**Atxn2l (Ataxin 2-like) in Rattus norvegicus [B3DMA1]**

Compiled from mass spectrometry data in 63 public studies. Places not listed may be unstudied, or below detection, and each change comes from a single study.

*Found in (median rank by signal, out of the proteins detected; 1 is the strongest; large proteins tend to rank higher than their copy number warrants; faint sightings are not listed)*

heart primordium; rank 670 of 7200 (1 study)
RCS cells; rank 460 of 3400 (1 study)
spermatids; rank 520 of 4200 (1 study)
spermatocytes; rank 600 of 4300 (1 study)
primitive heart tube; rank 780 of 7100 (1 study)
INS-1 cells; rank 780 of 5000 (1 study)
INS-1E cells; rank 890 of 6300 (2 studies, 460 to 1300)
thymus; rank 770 of 3800 (1 study)
oligodendrocyte precursor cells; rank 810 of 3400 (1 study)
astrocytes; rank 890 of 3700 (1 study)
NR8383 cells; rank 1200 of 6000 (1 study)
cardiomyocytes; rank 1000 of 4000 (3 studies, 600 to 1100)
cultured neuronal cells; rank 1400 of 6300 (1 study)
cardiac fibroblasts; rank 950 of 2800 (1 study)
cortical neurons; rank 1000 of 3300 (2 studies, 950 to 1100)
R28 cells; rank 1200 of 4200 (1 study)
neurointermediate lobe of pituitary; rank 1700 of 7400 (2 studies)
Sertoli cells; rank 1300 of 4400 (1 study)
spinal cord; rank 1600 of 6700 (2 studies, 950 to 2300)
testis; rank 1400 of 4400 (2 studies, 1100 to 1700)
nucleus accumbens; rank 1600 of 5900 (2 studies, 940 to 2300)
cerebellum molecular layer; rank 1600 of 5100 (1 study)
submandibular gland; rank 1500 of 4700 (1 study)
frontal cortex; rank 1700 of 5800 (2 studies, 1600 to 1800)
atrial cardiomyocytes; rank 1500 of 4400 (1 study)
lung; rank 2100 of 7600 (2 studies, 1500 to 2700)
bone marrow mesenchymal stromal cells; rank 2100 of 7300 (1 study)
medial prefrontal cortex; rank 1700 of 4500 (1 study)
medial amygdala; rank 1800 of 4500 (1 study)
cerebellar white matter; rank 2000 of 4900 (1 study)
hippocampus; rank 2000 of 5200 (6 studies, 950 to 2600)
ovary; rank 1400 of 2400 (1 study)
left atrium; rank 2200 of 5600 (1 study)
right atrium; rank 2200 of 5700 (1 study)
left ventricle; rank 2200 of 5400 (1 study)
PC12 cells; rank 1800 of 3700 (2 studies, 1200 to 2500)
heart; rank 2300 of 5400 (4 studies, 1200 to 2900)
right ventricle; rank 2400 of 5300 (1 study)
kidney; rank 2900 of 7300 (3 studies, 2500 to 4600)
prostate; rank 2100 of 3900 (1 study)
neocortex; rank 2000 of 3300 (1 study)
trigeminal ganglion; rank 2500 of 4800 (1 study)
liver; rank 2400 of 4100 (5 studies, 2100 to 2700)
heart left ventricle; rank 2400 of 3900 (1 study)
cerebral cortex; rank 2500 of 3900 (1 study)
kidney tubules; rank 3200 of 5900 (1 study)
glomerulus; rank 3400 of 6200 (1 study)

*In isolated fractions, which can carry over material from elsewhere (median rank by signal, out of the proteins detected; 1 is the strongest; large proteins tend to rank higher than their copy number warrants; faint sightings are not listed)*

INS-1E cells, membranes; rank 1200 of 9300 (1 study)
INS-1E cells, cytoplasm; rank 1100 of 6800 (1 study)
L6 myoblasts, membranes; rank 1300 of 6200 (1 study)
INS-1E cells, nucleus; rank 1700 of 9300 (1 study)

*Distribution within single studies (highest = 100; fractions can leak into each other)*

testis 100, lung 26, kidney 24, skeletal muscle 20

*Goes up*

doxorubicin vs saline [hearts of young Sprague-Dawley rats, males and females pooled]: 1.9-fold (n=6)

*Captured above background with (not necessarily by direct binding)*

catalytically inactive Tent5a M1 pull-down vs uninduced control pull-down [anti-HA pull-downs from rat INS-1E cells]: 2.9-fold (n=4)
PDE2A2-mCherry pull-down vs mCherry alone [RFP-Trap pull-downs from neonatal rat ventricular myocytes]: quantified only in PDE2A2 bait (n=3)

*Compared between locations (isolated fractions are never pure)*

defect callus with scaffold vs contralateral bone, diabetic rats, 21 days [femoral bone tissue of rats]: 1.4-fold higher (n=4)
testis vs kidney [Rattus norvegicus]: 4.3-fold higher (n=4)
testis vs liver [Rattus norvegicus]: 2-fold higher (n=3)

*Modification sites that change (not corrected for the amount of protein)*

S389 phosphorylation (B3DMA1): hyperosmotic stress vs untreated [differentiated rat L6 myotubes]: 1.7-fold higher (n=3)
S594 phosphorylation (B3DMA1): hyperosmotic stress vs untreated [differentiated rat L6 myotubes]: 2.3-fold higher (n=3)
S681 phosphorylation (B3DMA1): cyclosporine A (3 days) vs saline vehicle [kidney of Wistar rats]: 2-fold higher (n=4)
S681 phosphorylation (B3DMA1): cyclosporine A (3 weeks) vs saline vehicle [kidney of Wistar rats]: 1.9-fold higher (n=4)
S681 phosphorylation (B3DMA1): tacrolimus vs DMSO/PEG vehicle [kidney of Wistar rats]: 2.7-fold higher (n=5)